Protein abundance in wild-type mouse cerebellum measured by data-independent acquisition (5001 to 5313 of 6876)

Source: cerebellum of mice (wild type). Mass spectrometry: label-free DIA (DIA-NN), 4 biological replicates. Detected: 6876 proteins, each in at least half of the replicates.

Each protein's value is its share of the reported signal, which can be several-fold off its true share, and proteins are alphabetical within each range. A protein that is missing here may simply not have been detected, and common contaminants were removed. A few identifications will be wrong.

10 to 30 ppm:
gene name	protein name
Aar2	Protein AAR2 homolog
Ace	Angiotensin-converting enzyme
Aldh16a1	Aldehyde dehydrogenase family 16 member A1
Anapc5	Anaphase-promoting complex subunit 5
Anapc7	Anaphase-promoting complex subunit 7
Anxa1	Annexin A1
Apoa4	Apolipoprotein A-IV
Arl4c	ADP-ribosylation factor-like protein 4C
Atf7ip	Activating transcription factor 7-interacting protein 1
Aven	Cell death regulator Aven
Barhl2	BarH-like 2 homeobox protein
Bcl7a	B-cell CLL/lymphoma 7 protein family member A
Bet1	BET1 homolog
C3	Complement C3
Cab39l	Calcium-binding protein 39-like
Cand2	Cullin-associated NEDD8-dissociated protein 2
Ccnk	Cyclin-K
Crbn	Protein cereblon
Csnk1g3	Casein kinase I isoform gamma-3
Cuedc1	CUE domain-containing protein 1
Cyct	Cytochrome c, testis-specific
Dapk3	Death-associated protein kinase 3
Dcun1d3	DCN1-like protein 3
Dgkd	Diacylglycerol kinase delta
Dhx16	RNA helicase
Dhx8	ATP-dependent RNA helicase DHX8
Dixdc1	Dixin
Dnajc30	DnaJ homolog subfamily C member 30, mitochondrial
Exd2	Exonuclease 3'-5' domain-containing protein 2
Fam169a	Soluble lamin-associated protein of 75 kDa
Fbxl18	F-box and leucine-rich repeat protein 18
Ferry3	FERRY endosomal RAB5 effector complex subunit 3
Fgd4	FYVE, RhoGEF and PH domain-containing protein 4
Gba1	Lysosomal acid glucosylceramidase
Gcc2	GRIP and coiled-coil domain-containing protein 2
Gdap2	Ganglioside-induced differentiation-associated protein 2
Glcci1	Glucocorticoid-induced transcript 1 protein
Gm7694	Predicted gene 7694
Gramd1b	Protein Aster-B
Hacl1	2-hydroxyacyl-CoA lyase 1
Hspbp1	Hsp70-binding protein 1
Htra1	Serine protease HTRA1
Inpp5e	Phosphatidylinositol polyphosphate 5-phosphatase type IV
Jakmip2	Janus kinase and microtubule-interacting protein 2
Kat7	Histone acetyltransferase KAT7
Kcnj12	ATP-sensitive inward rectifier potassium channel 12
Kcnq2	Potassium voltage-gated channel subfamily KQT member 2
Lonp2	Lon protease homolog 2, peroxisomal
Maged2	MAGE family member D2
Med15	Mediator of RNA polymerase II transcription subunit 15
Megf9	Multiple epidermal growth factor-like domains protein 9
Mkrn2	E3 ubiquitin-protein ligase makorin-2
Mrpl32	Large ribosomal subunit protein bL32m
Mtmr3	Phosphatidylinositol-3,5-bisphosphate 3-phosphatase MTMR3
Mttp	Microsomal triglyceride transfer protein large subunit
Mtus2	Microtubule-associated tumor suppressor candidate 2 homolog
Myo9a	Unconventional myosin-IXa
Nelfcd	Negative elongation factor D
Nelfe	Negative elongation factor E
Nenf	Neudesin
Nvl	Nuclear valosin-containing protein-like
Nwd2	NACHT and WD repeat domain-containing protein 2
Ophn1	Oligophrenin-1
Optn	Optineurin
Os9	Protein OS-9
Osbpl11	Oxysterol-binding protein-related protein 11
Otud7a	OTU domain-containing protein 7A
P2ry12	P2Y purinoceptor 12
Pard6b	Partitioning defective 6 homolog beta
Pcbd2	Pterin-4-alpha-carbinolamine dehydratase 2
Phactr3	Phosphatase and actin regulator 3
Pi4kb	Phosphatidylinositol 4-kinase beta
Pigg	GPI ethanolamine phosphate transferase 2
Ppp1r3f	Protein phosphatase 1 regulatory subunit 3F
Ppwd1	Peptidylprolyl isomerase domain and WD repeat-containing protein 1
Ptpn4	Tyrosine-protein phosphatase non-receptor type 4
Pyroxd2	Pyridine nucleotide-disulfide oxidoreductase domain-containing protein 2
Raf1	RAF proto-oncogene serine/threonine-protein kinase
Ranbp10	Ran-binding protein 10
Rfk	Riboflavin kinase
Rgs12	Regulator of G-protein signaling 12
Rnf31	E3 ubiquitin-protein ligase RNF31
Rpp30	Ribonuclease P protein subunit p30
Ryr1	Ryanodine receptor 1
Scaf1	Splicing factor, arginine/serine-rich 19
Sec61a2	Protein transport protein Sec61 subunit alpha isoform 2
Serpine2	Glia-derived nexin
Sfswap	Splicing factor, suppressor of white-apricot homolog
Shprh	E3 ubiquitin-protein ligase SHPRH
Shtn1	Shootin-1
Slc13a3	Na(+)/dicarboxylate cotransporter 3
Slc22a4	Solute carrier family 22 member 4
Sntb2	Beta-2-syntrophin
Stat3	Signal transducer and activator of transcription 3
Suds3	Sin3 histone deacetylase corepressor complex component SDS3
Taf4	TATA-box-binding protein-associated factor 4
Tango2	Transport and Golgi organization 2 homolog
Tbc1d22b	TBC1 domain family, member 22B
Tbl3	Transducin beta-like protein 3
Tex10	Testis-expressed protein 10
Thyn1	Thymocyte nuclear protein 1
Tmem245	Transmembrane protein 245
Tmem87a	Transmembrane protein 87A
Tmf1	TATA element modulatory factor
Tprkb	EKC/KEOPS complex subunit Tprkb
Ttc4	Tetratricopeptide repeat protein 4
Ttl	Tubulin--tyrosine ligase
Tulp3	Tubby-related protein 3
Usp38	Ubiquitin carboxyl-terminal hydrolase 38
Ust	Uronyl 2-sulfotransferase
Ythdf2	YTH domain-containing family protein 2
Znf536	Zinc finger protein 536
Zswim8	Zinc finger SWIM domain-containing protein 8

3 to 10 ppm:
gene name	name
Aamp	Angio-associated migratory protein
Aass	Alpha-aminoadipic semialdehyde synthase, mitochondrial
Aatk	Serine/threonine-protein kinase LMTK1
Acvr1	Activin receptor type-1
Adgrg1	Adhesion G-protein coupled receptor G1
Adpgk	ADP-dependent glucokinase
Ankrd28	Serine/threonine-protein phosphatase 6 regulatory ankyrin repeat subunit A
Ano10	Anoctamin-10
Arhgap31	Rho GTPase-activating protein 31
Arhgef1	Rho guanine nucleotide exchange factor 1
Arhgef10l	Rho guanine nucleotide exchange factor 10-like protein
Arhgef26	Rho guanine nucleotide exchange factor (GEF) 26
Armcx2	Armadillo repeat-containing X-linked protein 2
Asic1	Acid-sensing ion channel 1
Asphd2	Aspartate beta-hydroxylase domain-containing protein 2
Atad2	ATPase family AAA domain-containing protein 2
Atf2	Cyclic AMP-dependent transcription factor ATF-2
Atxn1	Ataxin-1
Bag2	BAG family molecular chaperone regulator 2
Bccip	BRCA2 and CDKN1A-interacting protein
Bcl7b	B-cell CLL/lymphoma 7 protein family member B
Bmpr2	Bone morphogenetic protein receptor type-2
Bod1	Biorientation of chromosomes in cell division protein 1
Borcs6	BLOC-1-related complex subunit 6
Borcs7	BLOC-1-related complex subunit 7
Bptf	Bromodomain PHD finger transcription factor
Bysl	Bystin
C2cd4c	C2 calcium-dependent domain-containing protein 4C
Cacnb3	Voltage-dependent L-type calcium channel subunit beta-3
Castor2	Cytosolic arginine sensor for mTORC1 subunit 2
Ccdc25	Coiled-coil domain-containing protein 25
Ccdc43	Coiled-coil domain-containing protein 43
Cdk14	Cyclin-dependent kinase 14
Cdk17	Cyclin-dependent kinase 17
Cdkl5	Cyclin-dependent kinase-like 5
Cers6	Ceramide synthase 6
Clec3b	Tetranectin
Cnn2	Calponin-2
Cntn4	Contactin-4
Cobll1	Cordon-bleu protein-like 1
Cracdl	Capping protein-inhibiting regulator of actin-like
Crlf3	Cytokine receptor-like factor 3
Ctdsp1	Carboxy-terminal domain RNA polymerase II polypeptide A small phosphatase 1
Ctsl	Procathepsin L
Cttnbp2nl	CTTNBP2 N-terminal-like protein
Ctu2	Cytoplasmic tRNA 2-thiolation protein 2
Dab1	Disabled homolog 1
Dcp1a	mRNA-decapping enzyme 1A
Dimt1	Dimethyladenosine transferase
Dnajc18	DnaJ homolog subfamily C member 18
Dpf2	Zinc finger protein ubi-d4
Eef2k	Eukaryotic elongation factor 2 kinase
Efnb1	Ephrin-B1
Eloa	Elongin-A
Eno3	Beta-enolase
Epha4	Ephrin type-A receptor 4
Erap1	Endoplasmic reticulum aminopeptidase 1
Ess2	Splicing factor ESS-2 homolog
Exosc5	Exosome complex component RRP46
Exosc9	Exosome complex component RRP45
Fa2h	Fatty acid 2-hydroxylase
Fam171a1	Family with sequence similarity 171, member A1
Fam184b	Protein FAM184B
Fam76b	Protein FAM76B
Fbln5	Fibulin-5
Fbxl15	F-box/LRR-repeat protein 15
Fbxo42	F-box only protein 42
Fgg	Fibrinogen gamma chain
Fhit	Bis(5'-adenosyl)-triphosphatase
Focad	Focadhesin
Frmd5	FERM domain-containing protein 5
Frmpd4	FERM and PDZ domain-containing protein 4
Frs2	Fibroblast growth factor receptor substrate 2
Galnt13	Polypeptide N-acetylgalactosaminyltransferase 13
Gcat	2-amino-3-ketobutyrate coenzyme A ligase, mitochondrial
Gns	N-acetylglucosamine-6-sulfatase
Hapln2	Hyaluronan and proteoglycan link protein 2
Hemk2	Methyltransferase HEMK2
Hsd17b7	3-keto-steroid reductase/17-beta-hydroxysteroid dehydrogenase 7
Hspa14	Heat shock 70 kDa protein 14
Igfbp5	Insulin-like growth factor-binding protein 5
Ints10	Integrator complex subunit 10
Iqsec3	IQ motif and SEC7 domain-containing protein 3
Itgb5	Integrin beta-5
Itpr2	Inositol 1,4,5-trisphosphate-gated calcium channel ITPR2
Ivns1abp	Influenza virus NS1A-binding protein homolog
Kctd1	BTB/POZ domain-containing protein KCTD1
Keap1	Kelch-like ECH-associated protein 1
Khdc4	KH homology domain-containing protein 4
Khdrbs3	KH domain-containing, RNA-binding, signal transduction-associated protein 3
Kiaa0319l	Dyslexia-associated protein KIAA0319-like protein
Klhl22	Kelch-like protein 22
L3hypdh	Trans-L-3-hydroxyproline dehydratase
Lmo7	LIM domain only 7
Maco1	Macoilin
Mcur1	Mitochondrial calcium uniporter regulator 1
Med24	Mediator of RNA polymerase II transcription subunit 24
Mertk	Tyrosine-protein kinase Mer
Mgrn1	E3 ubiquitin-protein ligase MGRN1
Mospd2	Motile sperm domain-containing protein 2
Mpdz	Multiple PDZ domain protein
Mpzl1	Myelin protein zero-like protein 1
Mrpl30	Large ribosomal subunit protein uL30m
Mrps10	Small ribosomal subunit protein uS10m
Mrps25	Small ribosomal subunit protein mS25
Mrs2	Magnesium transporter MRS2 homolog, mitochondrial
Msto1	Protein misato homolog 1
Mtmr6	Phosphatidylinositol-3,5-bisphosphate 3-phosphatase MTMR6
Mycbp2	E3 ubiquitin-protein ligase MYCBP2
Myl6b	Myosin light chain 6B
Neurod2	Neurogenic differentiation factor 2
Nop2	28S rRNA (cytosine-C(5))-methyltransferase
Nub1	NEDD8 ultimate buster 1
Nup50	Nuclear pore complex protein Nup50
Ogfod1	Prolyl 3-hydroxylase OGFOD1
Osbp2	Oxysterol-binding protein 2
Pald1	Paladin
Pan3	PAN2-PAN3 deadenylation complex subunit Pan3
Pcdhac2	Protocadherin alpha C2
Phactr1	Phosphatase and actin regulator 1
Phf10	PHD finger protein 10
Phyh	Phytanoyl-CoA dioxygenase, peroxisomal
Pih1d1	PIH1 domain-containing protein 1
Pkn2	Serine/threonine-protein kinase N2
Plbd2	Putative phospholipase B-like 2
Plekhm2	Pleckstrin homology domain-containing family M member 2
Poc5	Centrosomal protein POC5
Ppm1d	Protein phosphatase 1D
Ppp3cc	Serine/threonine-protein phosphatase 2B catalytic subunit gamma isoform
Ppp4c	Serine/threonine-protein phosphatase 4 catalytic subunit
Ppp4r1	Serine/threonine-protein phosphatase 4 regulatory subunit 1
Prag1	Inactive tyrosine-protein kinase PRAG1
Prmt3	Protein arginine N-methyltransferase 3
Q8R092	Protein C1orf43 homolog
Q9CYI0	Protein Njmu-R1
Q9D937	Uncharacterized protein C11orf98 homolog
Qsox2	Sulfhydryl oxidase 2
Rabepk	Rab9 effector protein with kelch motifs
Rasal1	RasGAP-activating-like protein 1
Rbm7	RNA-binding protein 7
Reep1	Receptor expression-enhancing protein 1
Reep3	Receptor expression-enhancing protein 3
Rela	Transcription factor p65
Retreg2	Reticulophagy regulator 2
Rint1	RAD50-interacting protein 1
Rnf146	E3 ubiquitin-protein ligase RNF146
Rps6kb1	Ribosomal protein S6 kinase beta-1
Rrp9	U3 small nucleolar RNA-interacting protein 2
Sash1	SAM and SH3 domain-containing protein 1
Sbk1	Serine/threonine-protein kinase SBK1
Scd2/Scd1/Scd4/…	Stearoyl-CoA desaturase 2
Scfd2	Sec1 family domain-containing protein 2
Sdhaf2	Succinate dehydrogenase assembly factor 2, mitochondrial
Senp3	Sentrin-specific protease 3
Sergef	Secretion-regulating guanine nucleotide exchange factor
Serinc1	Serine incorporator 1
Slc25a14	Brain mitochondrial carrier protein 1
Slc25a16	Solute carrier family 25 member 16
Slc38a2	Sodium-coupled neutral amino acid symporter 2
Slc7a8	Large neutral amino acids transporter small subunit 2
Smarcal1	SWI/SNF-related matrix-associated actin-dependent regulator of chromatin subfamily A-like protein 1
Snx14	Sorting nexin-14
Snx9	Sorting nexin-9
Spcs3	Signal peptidase complex subunit 3
Spon1	Spondin-1
Spred1	Sprouty-related, EVH1 domain-containing protein 1
Ssbp1	Single-stranded DNA-binding protein, mitochondrial
Ssu72	RNA polymerase II subunit A C-terminal domain phosphatase SSU72
Stard5	StAR-related lipid transfer protein 5
Stau2	Double-stranded RNA-binding protein Staufen homolog 2
Syf2	Pre-mRNA-splicing factor SYF2
Tatdn1	Deoxyribonuclease TATDN1
Tbc1d25	TBC1 domain family member 25
Tbc1d5	TBC1 domain family member 5
Tbce	Tubulin-specific chaperone E
Tdp1	Tyrosyl-DNA phosphodiesterase 1
Tdrd7	Tudor domain-containing protein 7
Tex2	Testis-expressed protein 2
Tfb1m	Dimethyladenosine transferase 1, mitochondrial
Tgfbrap1	Transforming growth factor-beta receptor-associated protein 1
Thap11	THAP domain-containing protein 11
Tmcc1	Transmembrane and coiled-coil domains protein 1
Tmem62	Transmembrane protein 62
Trmt10c	tRNA methyltransferase 10 homolog C
Tub	Tubby protein
Tubgcp3	Gamma-tubulin complex component 3
Ubac1	Ubiquitin-associated domain-containing protein 1
Ubr2	E3 ubiquitin-protein ligase UBR2
Ubr7	Putative E3 ubiquitin-protein ligase UBR7
Unc119	Protein unc-119 homolog A
Unc79	Protein unc-79 homolog
Vamp8	Vesicle-associated membrane protein 8
Vps9d1	VPS9 domain-containing protein 1
Vrk3	Serine/threonine-protein kinase VRK3
Wdr12	Ribosome biogenesis protein WDR12
Wdr45b	WD repeat domain phosphoinositide-interacting protein 3
Wdr54	WD repeat-containing protein 54
Wtap	Pre-mRNA-splicing regulator WTAP
Znf24	Zinc finger protein 24
Znrf2	E3 ubiquitin-protein ligase ZNRF2